Xenopus tropicalis gcn1 (GCN1, eIF2 alpha kinase activator homolog)

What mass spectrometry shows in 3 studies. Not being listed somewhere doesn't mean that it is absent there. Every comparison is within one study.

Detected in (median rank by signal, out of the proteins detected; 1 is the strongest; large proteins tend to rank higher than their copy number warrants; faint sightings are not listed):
- embryo  #140 of 1900 (1 study)
- toe tip with claw  #240 of 2100 (1 study)
- back skin  #310 of 2100 (1 study)
- toe tip  #410 of 2300 (1 study)

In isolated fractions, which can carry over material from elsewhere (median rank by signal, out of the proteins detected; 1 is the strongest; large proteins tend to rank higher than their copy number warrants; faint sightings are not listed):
- skin, stratum corneum  #210 of 1200 (1 study)

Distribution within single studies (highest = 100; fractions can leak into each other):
- toe tip with claw 100, back skin 68, toe tip 41